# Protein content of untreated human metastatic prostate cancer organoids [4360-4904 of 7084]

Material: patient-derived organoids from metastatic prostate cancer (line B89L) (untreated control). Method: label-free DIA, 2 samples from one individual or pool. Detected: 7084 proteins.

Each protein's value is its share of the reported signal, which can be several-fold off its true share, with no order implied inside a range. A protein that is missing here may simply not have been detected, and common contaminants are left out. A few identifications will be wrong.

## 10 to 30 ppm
ABCB6 (ATP-binding cassette sub-family B member 6); ABCB8 (Mitochondrial potassium channel ATP-binding subunit); ABCF3 (ATP-binding cassette sub-family F member 3); ABI2 (Abl interactor 2); ADD1 (Alpha-adducin); ADD3 (Gamma-adducin); AFF4 (AF4/FMR2 family member 4); AFTPH (Aftiphilin); AHNAK2 (Protein AHNAK2); AIDA (Axin interactor, dorsalization-associated protein); AKAP10 (A-kinase anchor protein 10, mitochondrial); AKAP17A (A-kinase anchor protein 17A); AKT2 (RAC-beta serine/threonine-protein kinase); ANKHD1 (Ankyrin repeat and KH domain-containing protein 1); ANKRD13A (Ankyrin repeat domain-containing protein 13A); ANLN (Anillin); AP3M2 (AP-3 complex subunit mu-2); APAF1 (Apoptotic protease-activating factor 1); APOD (Apolipoprotein D).
APTX (Aprataxin); ARB2A (Cotranscriptional regulator ARB2A); ARHGAP29 (Rho GTPase-activating protein 29); ARHGAP39 (Rho GTPase-activating protein 39); ARHGAP5 (Rho GTPase-activating protein 5); ARHGEF2 (Rho guanine nucleotide exchange factor 2); ARHGEF37 (Rho guanine nucleotide exchange factor 37); ARID2 (AT-rich interactive domain-containing protein 2); ARIH2 (E3 ubiquitin-protein ligase ARIH2); ARL6 (ADP-ribosylation factor-like protein 6); ASCC2 (Activating signal cointegrator 1 complex subunit 2); ASDURF (ASNSD1 upstream open reading frame protein); ATG16L1 (Autophagy-related protein 16-1); ATM (Serine-protein kinase ATM); ATP6AP2 (Renin receptor); ATP6V0A2 (V-type proton ATPase 116 kDa subunit a 2); ATP7A (Copper-transporting ATPase 1); ATPAF1 (ATP synthase mitochondrial F1 complex assembly factor 1); ATXN3 (Ataxin-3).
ATXN7L3B (Ataxin-7-like protein 3B); BAD (Bcl2-associated agonist of cell death); BAG1 (BAG family molecular chaperone regulator 1); BCL9L (B-cell CLL/lymphoma 9-like protein); BECN1 (Beclin-1); BICD2 (Protein bicaudal D homolog 2); BLOC1S4 (Biogenesis of lysosome-related organelles complex 1 subunit 4); BLOC1S5 (Biogenesis of lysosome-related organelles complex 1 subunit 5); BLOC1S6 (Biogenesis of lysosome-related organelles complex 1 subunit 6); BMP4 (Bone morphogenetic protein 4); BMP7 (Bone morphogenetic protein 7); BNIP1 (Vesicle transport protein SEC20); BOD1L1 (Biorientation of chromosomes in cell division protein 1-like 1); BOK (Bcl-2-related ovarian killer protein); BPGM (Bisphosphoglycerate mutase); BPTF (Nucleosome-remodeling factor subunit BPTF); BUD13 (BUD13 homolog); BUD23 (18S rRNA (guanine-N(7))-methyltransferase); C2orf49 (Ashwin).
CADM4 (Cell adhesion molecule 4); CALCOCO2 (Calcium-binding and coiled-coil domain-containing protein 2); CALM1/CALM2/CALM3 (Calmodulin-1); CAMLG (Guided entry of tail-anchored proteins factor CAMLG); CBR3 (Carbonyl reductase [NADPH] 3); CBS (Cystathionine beta-synthase); CCDC186 (Coiled-coil domain-containing protein 186); CCDC25 (Coiled-coil domain-containing protein 25); CCNB2 (G2/mitotic-specific cyclin-B2); CDC16 (Cell division cycle protein 16 homolog); CDC42BPA (Serine/threonine-protein kinase MRCK alpha); CDCP1 (CUB domain-containing protein 1); CDK16 (Cyclin-dependent kinase 16); CDK2AP1 (Cyclin-dependent kinase 2-associated protein 1); CDKAL1 (Threonylcarbamoyladenosine tRNA methylthiotransferase); CDS1 (Phosphatidate cytidylyltransferase 1); CDS2 (Phosphatidate cytidylyltransferase 2); CEBPB (CCAAT/enhancer-binding protein beta); CENPC (Centromere protein C).
CEP170 (Centrosomal protein of 170 kDa); CEP170B (Centrosomal protein of 170 kDa protein B); CEP290 (Centrosomal protein of 290 kDa); CERS4 (Ceramide synthase 4); CES2 (Cocaine esterase); CHD8 (Chromodomain-helicase-DNA-binding protein 8); CHKB (Choline/ethanolamine kinase); CHMP4A (Charged multivesicular body protein 4a); CHMP4C (Charged multivesicular body protein 4c); CHSY1 (Chondroitin sulfate synthase 1); CISD3 (CDGSH iron-sulfur domain-containing protein 3, mitochondrial); CLASP2 (CLIP-associating protein 2); CLDN7 (Claudin-7); CLPTM1L (Lipid scramblase CLPTM1L); CLSTN1 (Calsyntenin-1); CMSS1 (Protein CMSS1); CNNM3 (Metal transporter CNNM3); CNOT10 (CCR4-NOT transcription complex subunit 10); CNOT6L (CCR4-NOT transcription complex subunit 6-like).
CNTRL (Centriolin); COIL (Coilin); COL1A2 (Collagen alpha-2(I) chain); COMMD9 (COMM domain-containing protein 9); CPTP (Ceramide-1-phosphate transfer protein); CRBN (Protein cereblon); CRELD2 (Protein disulfide isomerase CRELD2); CRTAP (Cartilage-associated protein); CRTC1 (CREB-regulated transcription coactivator 1); CTDSPL (CTD small phosphatase-like protein); CTIF (CBP80/20-dependent translation initiation factor); CWC15 (Spliceosome-associated protein CWC15 homolog); CYFIP2 (Cytoplasmic FMR1-interacting protein 2); CYTH2 (Cytohesin-2); DAAM1 (Disheveled-associated activator of morphogenesis 1); DAGLB (Diacylglycerol lipase-beta); DBR1 (Lariat debranching enzyme); DCAF1 (DDB1- and CUL4-associated factor 1); DCAF13 (DDB1- and CUL4-associated factor 13).
DCAF5 (DDB1- and CUL4-associated factor 5); DCAF6 (DDB1- and CUL4-associated factor 6); DCK (Deoxycytidine kinase); DDX10 (Probable ATP-dependent RNA helicase DDX10); DDX50 (ATP-dependent RNA helicase DDX50); DEGS2 (Sphingolipid delta(4)-desaturase/C4-monooxygenase DES2); DENND10P1/DENND10 (Putative DENN domain-containing protein 10 B); DENND1A (DENN domain-containing protein 1A); DEPTOR (DEP domain-containing mTOR-interacting protein); DHPS (Deoxyhypusine synthase); DHRSX (Polyprenol dehydrogenase); DHX29 (ATP-dependent RNA helicase DHX29); DHX36 (ATP-dependent DNA/RNA helicase DHX36); DHX57 (Putative ATP-dependent RNA helicase DHX57); DMAC2 (Distal membrane-arm assembly complex protein 2); DMD (Dystrophin); DMXL1 (DmX-like protein 1); DNAJB12 (DnaJ homolog subfamily B member 12); DNAJC30 (DnaJ homolog subfamily C member 30, mitochondrial).
DUS3L (tRNA-dihydrouridine(47) synthase [NAD(P)(+)]-like); DYM (Dymeclin); EDC3 (Enhancer of mRNA-decapping protein 3); EDEM3 (ER degradation-enhancing alpha-mannosidase-like protein 3); EEPD1 (Endonuclease/exonuclease/phosphatase family domain-containing protein 1); EHMT2 (Histone-lysine N-methyltransferase EHMT2); EIF1 (Eukaryotic translation initiation factor 1); EMC10 (ER membrane protein complex subunit 10); EMSY (BRCA2-interacting transcriptional repressor EMSY); ENTPD4 (Ectonucleoside triphosphate diphosphohydrolase 4); EPB41L5 (Band 4.1-like protein 5); EPX (Eosinophil peroxidase); ERBB3 (Receptor tyrosine-protein kinase erbB-3); ERBIN (Erbin); ETFRF1 (Electron transfer flavoprotein regulatory factor 1); EXOSC3 (Exosome complex component RRP40); EXOSC8 (Exosome complex component RRP43); EXOSC9 (Exosome complex component RRP45); F8A1 (40-kDa huntingtin-associated protein).
FADS1 (Acyl-CoA (8-3)-desaturase); FAM118B (Protein FAM118B); FAM120C (Constitutive coactivator of PPAR-gamma-like protein 2); FAM234A (Protein FAM234A); FARS2 (Phenylalanine--tRNA ligase, mitochondrial); FBLIM1 (Filamin-binding LIM protein 1); FKBP11 (Peptidyl-prolyl cis-trans isomerase FKBP11); FKBP14 (Peptidyl-prolyl cis-trans isomerase FKBP14); FKBP7 (Peptidyl-prolyl cis-trans isomerase FKBP7); FNBP1 (Formin-binding protein 1); FOCAD (Focadhesin); FRG1 (Protein FRG1); FZD1 (Frizzled-1); GBA2 (Non-lysosomal glucosylceramidase); GFOD2 (Glucose-fructose oxidoreductase domain-containing protein 2); GIGYF1 (GRB10-interacting GYF protein 1); GIT1 (ARF GTPase-activating protein GIT1); GIT2 (ARF GTPase-activating protein GIT2); GMEB2 (Glucocorticoid modulatory element-binding protein 2).
GNL2 (Nucleolar GTP-binding protein 2); GNPDA2 (Glucosamine-6-phosphate deaminase 2); GOLGA7 (Golgin subfamily A member 7); GOLIM4 (Golgi integral membrane protein 4); GPKOW (G-patch domain and KOW motifs-containing protein); GPX7 (Glutathione peroxidase 7); GSE1 (Genetic suppressor element 1); GTF2F1 (General transcription factor IIF subunit 1); GTF2F2 (General transcription factor IIF subunit 2); GTPBP3 (5-taurinomethyluridine-[tRNA] synthase subunit GTPB3, mitochondrial); GTPBP6 (Putative GTP-binding protein 6); H1-3 (Histone H1.3); HABP4 (Intracellular hyaluronan-binding protein 4); HECTD1 (E3 ubiquitin-protein ligase HECTD1); HEXIM1 (Protein HEXIM1); HMGN2 (Non-histone chromosomal protein HMG-17); HOXB13 (Homeobox protein Hox-B13); HS1BP3 (HCLS1-binding protein 3); IFIT5 (Interferon-induced protein with tetratricopeptide repeats 5).
IFT70A/IFT70B (Intraflagellar transport protein 70A); IFT74 (Intraflagellar transport protein 74 homolog); IFT81 (Intraflagellar transport protein 81 homolog); ILRUN (Protein ILRUN); IMP4 (U3 small nucleolar ribonucleoprotein protein IMP4); INPP5B (Type II inositol 1,4,5-trisphosphate 5-phosphatase); INTS1 (Integrator complex subunit 1); INTS11 (Integrator complex subunit 11); INTS9 (Integrator complex subunit 9); IRAK1 (Interleukin-1 receptor-associated kinase 1); ITPRID2 (Protein ITPRID2); ITSN1 (Intersectin-1); KAT7 (Histone acetyltransferase KAT7); KDM4A (Lysine-specific demethylase 4A); KDM5B (Lysine-specific demethylase 5B); KIAA1191 (Putative monooxygenase p33MONOX); KIF21A (Kinesin-like protein KIF21A); KIF2A (Kinesin-like protein KIF2A); KIFAP3 (Kinesin-associated protein 3).
KLF10 (Krueppel-like factor 10); KLF16 (Krueppel-like factor 16); KPNA5/KPNA6/KPNA1 (Importin subunit alpha-6); KRT87P/KRT86 (Putative keratin-87 protein); LAMTOR4 (Ragulator complex protein LAMTOR4); LARP4B (La-related protein 4B); LDAF1 (Lipid droplet assembly factor 1); LFNG (Beta-1,3-N-acetylglucosaminyltransferase lunatic fringe); LGALS1 (Galectin-1); LIAS (Lipoyl synthase, mitochondrial); LMCD1 (LIM and cysteine-rich domains protein 1); LNX2 (Ligand of Numb protein X 2); LOXL2 (Lysyl oxidase homolog 2); LRIG1 (Leucine-rich repeats and immunoglobulin-like domains protein 1); LRRC8E (Volume-regulated anion channel subunit LRRC8E); LSG1 (Large subunit GTPase 1 homolog); LSM14B (Protein LSM14 homolog B); LYZ (Lysozyme C); MADD (MAP kinase-activating death domain protein).
MAK16 (Protein MAK16 homolog); MALT1 (Mucosa-associated lymphoid tissue lymphoma translocation protein 1); MAN2A2 (Alpha-mannosidase 2x); MANEA (Glycoprotein endo-alpha-1,2-mannosidase); MAP1LC3B2/MAP1LC3B (Microtubule-associated protein 1 light chain 3 beta 2); MAP2 (Microtubule-associated protein 2); MAP3K7 (Mitogen-activated protein kinase kinase kinase 7); MAPK8IP3 (C-Jun-amino-terminal kinase-interacting protein 3); MARK3 (MAP/microtubule affinity-regulating kinase 3); MBD1 (Methyl-CpG-binding domain protein 1); MCM3AP (Germinal-center associated nuclear protein); MDC1 (Mediator of DNA damage checkpoint protein 1); ME3 (NADP-dependent malic enzyme, mitochondrial); MED16 (Mediator of RNA polymerase II transcription subunit 16); MED17 (Mediator of RNA polymerase II transcription subunit 17); MED22 (Mediator of RNA polymerase II transcription subunit 22); MED23 (Mediator of RNA polymerase II transcription subunit 23); METTL13 (eEF1A lysine and N-terminal methyltransferase); METTL17 (Ribosome assembly protein METTL17, mitochondrial).
METTL2B/METTL2A (tRNA N(3)-cytidine methyltransferase METTL2B); METTL9 (Protein-L-histidine N-pros-methyltransferase); MGAT1 (Alpha-1,3-mannosyl-glycoprotein 2-beta-N-acetylglucosaminyltransferase); MGAT5 (Alpha-1,6-mannosylglycoprotein 6-beta-N-acetylglucosaminyltransferase A); MICAL3 ([F-actin]-monooxygenase MICAL3); MORF4L1 (Mortality factor 4-like protein 1); MOSPD2 (Motile sperm domain-containing protein 2); MPHOSPH10 (U3 small nucleolar ribonucleoprotein protein MPP10); MPP2 (MAGUK p55 subfamily member 2); MRFAP1 (MORF4 family-associated protein 1); MRPL55 (Large ribosomal subunit protein mL55); MRPS18C (Small ribosomal subunit protein bS18m); MRTFA (Myocardin-related transcription factor A); MRTFB (Myocardin-related transcription factor B); MTA1 (Metastasis-associated protein MTA1); MTFMT (Methionyl-tRNA formyltransferase, mitochondrial); MTFR1L (Mitochondrial fission regulator 1-like); MTG1 (Mitochondrial ribosome-associated GTPase 1); MTMR2 (Phosphatidylinositol-3,5-bisphosphate 3-phosphatase MTMR2).
MTPN (Myotrophin); MTRES1 (Mitochondrial transcription rescue factor 1); MVB12A (Multivesicular body subunit 12A); MYO5A (Unconventional myosin-Va); NAT14 (Probable N-acetyltransferase 14); NBEAL1 (Neurobeachin-like protein 1); NCBP3 (Nuclear cap-binding protein subunit 3); NCOR1 (Nuclear receptor corepressor 1); NEBL (Nebulette); NECTIN1 (Nectin-1); NEK6 (Serine/threonine-protein kinase Nek6); NEMF (Ribosome quality control complex subunit NEMF); NENF (Neudesin); NFIA (Nuclear factor 1 A-type); NFXL1 (NF-X1-type zinc finger protein NFXL1); NMRK1 (Nicotinamide riboside kinase 1); NOC4L (Nucleolar complex protein 4 homolog); NOP9 (Nucleolar protein 9); NOSIP (Nitric oxide synthase-interacting protein).
NR2C2 (Nuclear receptor subfamily 2 group C member 2); NR2F6 (Nuclear receptor subfamily 2 group F member 6); NRCAM (Neuronal cell adhesion molecule); NRF1 (Nuclear respiratory factor 1); NSMCE3 (Non-structural maintenance of chromosomes element 3 homolog); NTMT1 (N-terminal Xaa-Pro-Lys N-methyltransferase 1); NUBPL (Iron-sulfur cluster transfer protein NUBPL); NUDT12 (NAD-capped RNA hydrolase NUDT12); NUMB (Protein numb homolog); ORC3 (Origin recognition complex subunit 3); OSBP2 (Oxysterol-binding protein 2); OSBPL11 (Oxysterol-binding protein-related protein 11); OSBPL2 (Oxysterol-binding protein-related protein 2); PACS2 (Phosphofurin acidic cluster sorting protein 2); PAF1 (RNA polymerase II-associated factor 1 homolog); PAK1 (Serine/threonine-protein kinase PAK 1); PALLD (Palladin); PAN3 (PAN2-PAN3 deadenylation complex subunit PAN3); PARN (Poly(A)-specific ribonuclease PARN).
PARP12 (Protein mono-ADP-ribosyltransferase PARP12); PARP4 (Protein mono-ADP-ribosyltransferase PARP4); PARVA (Alpha-parvin); PBLD (Phenazine biosynthesis-like domain-containing protein); PBXIP1 (Pre-B-cell leukemia transcription factor-interacting protein 1); PCBD2 (Pterin-4-alpha-carbinolamine dehydratase 2); PDCD2L (Programmed cell death protein 2-like); PDLIM7 (PDZ and LIM domain protein 7); PDSS2 (All trans-polyprenyl-diphosphate synthase PDSS2); PEX3 (Peroxisomal biogenesis factor 3); PEX6 (Peroxisomal ATPase PEX6); PFDN5 (Prefoldin subunit 5); PGPEP1 (Pyroglutamyl-peptidase 1); PHACTR4 (Phosphatase and actin regulator 4); PHAF1 (Phagosome assembly factor 1); PHF1 (PHD finger protein 1); PHF10 (PHD finger protein 10); PHF14 (PHD finger protein 14); PHF2 (Lysine-specific demethylase PHF2).
PIEZO1 (Piezo-type mechanosensitive ion channel component 1); PIGG (GPI ethanolamine phosphate transferase 2, catalytic subunit); PIGU (GPI-anchor transamidase component PIGU); PIH1D1 (PIH1 domain-containing protein 1); PIK3CB (Phosphatidylinositol 4,5-bisphosphate 3-kinase catalytic subunit beta isoform); PLGRKT (Plasminogen receptor (KT)); PMS2 (Mismatch repair endonuclease PMS2); PNPLA4 (Patatin-like phospholipase domain-containing protein 4); POLE3 (DNA polymerase epsilon subunit 3); POLR1G (DNA-directed RNA polymerase I subunit RPA34); POLR2M (DNA-directed RNA polymerase II subunit GRINL1A); POLR3C (DNA-directed RNA polymerase III subunit RPC3); POLR3E (DNA-directed RNA polymerase III subunit RPC5); PPFIA1 (Liprin-alpha-1); PPFIA2/PPFIA1 (Liprin-alpha-2); PPM1J (Protein phosphatase 1J); PPM1L (Protein phosphatase 1L); PPP1R11 (E3 ubiquitin-protein ligase PPP1R11); PPP2R1B (Serine/threonine-protein phosphatase 2A 65 kDa regulatory subunit A beta isoform).
PPTC7 (Protein phosphatase PTC7 homolog); PPWD1 (Peptidylprolyl isomerase domain and WD repeat-containing protein 1); PRC1 (Protein regulator of cytokinesis 1); PRKCD (Protein kinase C delta type); PRRC2B (Protein PRRC2B); PRSS22 (Brain-specific serine protease 4); PRXL2B (Prostamide/prostaglandin F synthase); PTPRJ (Receptor-type tyrosine-protein phosphatase eta); PTRH1 (Peptidyl-tRNA hydrolase); PUM2 (Pumilio homolog 2); Q6ZSR9 (Uncharacterized protein FLJ45252); QRICH1 (Transcriptional regulator QRICH1); RAB24 (Ras-related protein Rab-24); RAB3A (Ras-related protein Rab-3A); RABEPK (Rab9 effector protein with kelch motifs); RABGEF1 (Rab5 GDP/GTP exchange factor); RACGAP1 (Rac GTPase-activating protein 1); RALGAPA1 (Ral GTPase-activating protein subunit alpha-1); RANBP10 (Ran-binding protein 10).
RANBP6 (Ran-binding protein 6); RAP1GAP (Rap1 GTPase-activating protein 1); RARS2 (Probable arginine--tRNA ligase, mitochondrial); RBBP6 (E3 ubiquitin-protein ligase RBBP6); RBFOX2/RBFOX1 (RNA binding protein fox-1 homolog 2); RDH13 (Retinol dehydrogenase 13); REPIN1 (DNA-binding protein REPIN1); REXO4 (RNA exonuclease 4); RFX5 (DNA-binding protein RFX5); RHOB (Rho-related GTP-binding protein RhoB); RNF123 (E3 ubiquitin-protein ligase RNF123); RNF141 (RING finger protein 141); RNF170 (E3 ubiquitin-protein ligase RNF170); RPAP1 (RNA polymerase II-associated protein 1); RPIA (Ribose-5-phosphate isomerase); RRAGA (Ras-related GTP-binding protein A); RRAS (Ras-related protein R-Ras); RRP15 (RRP15-like protein); RSBN1 (Lysine-specific demethylase 9).
RTN4IP1 (NAD(P)H oxidoreductase RTN4IP1, mitochondrial); RXRB (Retinoic acid receptor RXR-beta); SAAL1 (Protein SAAL1); SAP30BP (SAP30-binding protein); SAV1 (Protein salvador homolog 1); SBF2 (Myotubularin-related protein 13); SCAF8 (SR-related and CTD-associated factor 8); SCARB1 (Scavenger receptor class B member 1); SCRN3 (Secernin-3); SEC22A (Vesicle-trafficking protein SEC22a); SELENOF (Selenoprotein F); SEMA3C (Semaphorin-3C); SEZ6L2 (Seizure 6-like protein 2); SFT2D3 (Vesicle transport protein SFT2C); SH2D4A (SH2 domain-containing protein 4A); SH3BGRL2 (SH3 domain-binding glutamic acid-rich-like protein 2); SH3YL1 (SH3 domain-containing YSC84-like protein 1); SHB (SH2 domain-containing adapter protein B); SHC1 (SHC-transforming protein 1).
SIL1 (Nucleotide exchange factor SIL1); SIRT1 (NAD-dependent protein deacetylase sirtuin-1); SLC12A6/SLC12A4 (Solute carrier family 12 member 6); SLC12A7 (Solute carrier family 12 member 7); SLC16A3 (Monocarboxylate transporter 4); SLC25A16 (Solute carrier family 25 member 16); SLC25A21 (Mitochondrial 2-oxodicarboxylate carrier); SLC25A23 (Mitochondrial adenyl nucleotide antiporter SLC25A23); SLC25A32 (Solute carrier family 25 member 32); SLC25A36 (Solute carrier family 25 member 36); SLC26A6 (Solute carrier family 26 member 6); SLC27A4 (Long-chain fatty acid transport protein 4); SLC30A6 (Zinc transporter 6); SLC35B1 (Solute carrier family 35 member B1); SLC39A3 (Zinc transporter ZIP3); SLC39A7 (Zinc transporter SLC39A7); SLFN13 (Schlafen family member 13); SMAD1/SMAD5 (Mothers against decapentaplegic homolog 1); SMARCAD1 (SWI/SNF-related matrix-associated actin-dependent regulator of chromatin subfamily A containing DEAD/H box 1).
SMARCD1 (SWI/SNF-related matrix-associated actin-dependent regulator of chromatin subfamily D member 1); SMC2 (Structural maintenance of chromosomes protein 2); SNAPIN (SNARE-associated protein Snapin); SNRNP27 (U4/U6.U5 small nuclear ribonucleoprotein 27 kDa protein); SNX4 (Sorting nexin-4); SPAST (Spastin); SPATA20 (Spermatogenesis-associated protein 20); SPECC1L (Cytospin-A); SPTY2D1 (Protein SPT2 homolog); SQSTM1 (Sequestosome-1); SRCAP (Helicase SRCAP); SRGAP2 (SLIT-ROBO Rho GTPase-activating protein 2); SRPK1 (SRSF protein kinase 1); STAM2 (Signal transducing adapter molecule 2); STAT5B (Signal transducer and activator of transcription 5B); STK11IP (Serine/threonine-protein kinase 11-interacting protein); STK16 (Serine/threonine-protein kinase 16); STK4 (Serine/threonine-protein kinase 4); STOM (Stomatin).
STRN3 (Striatin-3); STXBP5 (Syntaxin-binding protein 5); SUDS3 (Sin3 histone deacetylase corepressor complex component SDS3); SUGP1 (SURP and G-patch domain-containing protein 1); SYNE3 (Nesprin-3); SYNJ2 (Synaptojanin-2); SYNRG (Synergin gamma); SZRD1 (SUZ RNA-binding domain-containing); TAF10 (Transcription initiation factor TFIID subunit 10); TAF5 (Transcription initiation factor TFIID subunit 5); TAF7 (Transcription initiation factor TFIID subunit 7); TAOK3 (Serine/threonine-protein kinase TAO3); TBCEL (Tubulin-specific chaperone cofactor E-like protein); TCAF1 (TRPM8 channel-associated factor 1); TCEAL4 (Transcription elongation factor A protein-like 4); TCF7/TCF7L2/LEF1 (Transcription factor 7); TCIRG1 (V-type proton ATPase 116 kDa subunit a 3); TCP11L2 (T-complex protein 11-like protein 2); TELO2 (Telomere length regulation protein TEL2 homolog).
TERF2IP (Telomeric repeat-binding factor 2-interacting protein 1); TGS1 (Trimethylguanosine synthase); THBS1 (Thrombospondin-1); THOC7 (THO complex subunit 7); THUMPD3 (tRNA (guanine(6)-N(2))-methyltransferase THUMP3); TMA16 (Translation machinery-associated protein 16); TMCC1 (Transmembrane and coiled-coil domains protein 1); TMCC3 (Transmembrane and coiled-coil domain protein 3); TMEM106B (Transmembrane protein 106B); TMEM147 (BOS complex subunit TMEM147); TMEM167B (Protein kish-B); TMEM9B (Transmembrane protein 9B); TMPRSS2 (Transmembrane protease serine 2); TNC (Tenascin); TNFAIP3 (Tumor necrosis factor alpha-induced protein 3); TP53 (Cellular tumor antigen p53); TRA2A (Transformer-2 protein homolog alpha); TRAPPC13 (Trafficking protein particle complex subunit 13); TRIM21 (E3 ubiquitin-protein ligase TRIM21).
TRIM26 (Tripartite motif-containing protein 26); TRIM38 (E3 ubiquitin-protein ligase TRIM38); TRIM65 (E3 ubiquitin-protein ligase TRIM65); TRMT112 (Multifunctional methyltransferase subunit TRM112-like protein); TRMT5 (tRNA (guanine(37)-N(1))-methyltransferase); TRMT6 (tRNA (adenine(58)-N(1))-methyltransferase non-catalytic subunit TRM6); TRNT1 (CCA tRNA nucleotidyltransferase 1, mitochondrial); TRRAP (Transformation/transcription domain-associated protein); TSC2 (Tuberin); TSPAN14 (Tetraspanin-14); TSPAN15 (Tetraspanin-15); TTC39C (Tetratricopeptide repeat protein 39C); TTC9C (Tetratricopeptide repeat protein 9C); TUBGCP6 (Gamma-tubulin complex component 6); TUFT1 (Tuftelin); TYW5 (tRNA wybutosine-synthesizing protein 5); UBE2Q1 (Ubiquitin-conjugating enzyme E2 Q1); UBR1 (E3 ubiquitin-protein ligase UBR1); UBR3 (E3 ubiquitin-protein ligase UBR3).
UBR7 (Putative E3 ubiquitin-protein ligase UBR7); UFSP1 (Ufm1-specific protease 1); ULK3 (Serine/threonine-protein kinase ULK3); UNC93B1 (Protein unc-93 homolog B1); UPF2 (Regulator of nonsense transcripts 2); URB1 (Nucleolar pre-ribosomal-associated protein 1); USP19 (Ubiquitin carboxyl-terminal hydrolase 19); USP28 (Ubiquitin carboxyl-terminal hydrolase 28); USP3 (Ubiquitin carboxyl-terminal hydrolase 3); USP4 (Ubiquitin carboxyl-terminal hydrolase 4); USP43 (Ubiquitin carboxyl-terminal hydrolase 43); UTP15 (U3 small nucleolar RNA-associated protein 15 homolog); UTP18 (U3 small nucleolar RNA-associated protein 18 homolog); UTP6 (U3 small nucleolar RNA-associated protein 6 homolog); VEZF1 (Vascular endothelial zinc finger 1); VIPAS39 (Spermatogenesis-defective protein 39 homolog); VPS13A (Intermembrane lipid transfer protein VPS13A); VPS37B (Vacuolar protein sorting-associated protein 37B); VPS39 (Vam6/Vps39-like protein).
VPS8 (Vacuolar protein sorting-associated protein 8 homolog); VRK2 (Serine/threonine-protein kinase VRK2); WDHD1 (WD repeat and HMG-box DNA-binding protein 1); WDR4 (tRNA (guanine-N(7)-)-methyltransferase non-catalytic subunit WDR4); WDR46 (WD repeat-containing protein 46); WDR91 (WD repeat-containing protein 91); WIPF2 (WAS/WASL-interacting protein family member 2); WLS (Protein wntless homolog); YEATS4 (YEATS domain-containing protein 4); YJU2 (Splicing factor YJU2); YTHDC1 (YTH domain-containing protein 1); YTHDF1 (YTH domain-containing family protein 1); YY1 (Transcriptional repressor protein YY1); ZBTB7A (Zinc finger and BTB domain-containing protein 7A); ZC2HC1A (Zinc finger C2HC domain-containing protein 1A); ZC3H13 (Zinc finger CCCH domain-containing protein 13); ZC3H7A (Zinc finger CCCH domain-containing protein 7A); ZC3H7B (Zinc finger CCCH domain-containing protein 7B); ZC3HC1 (Zinc finger C3HC-type protein 1).
ZDHHC20 (Palmitoyltransferase ZDHHC20); ZER1 (Protein zer-1 homolog); ZFP91 (E3 ubiquitin-protein ligase ZFP91); ZFYVE16 (Zinc finger FYVE domain-containing protein 16); ZMAT2 (Zinc finger matrin-type protein 2); ZMIZ2 (Zinc finger MIZ domain-containing protein 2); ZMYM4 (Zinc finger MYM-type protein 4); ZNF24 (Zinc finger protein 24); ZNF280D (Zinc finger protein 280D); ZNF330 (Zinc finger protein 330); ZNF428 (Zinc finger protein 428); ZNF451 (E3 SUMO-protein ligase ZNF451); ZZEF1 (Zinc finger ZZ-type and EF-hand domain-containing protein 1).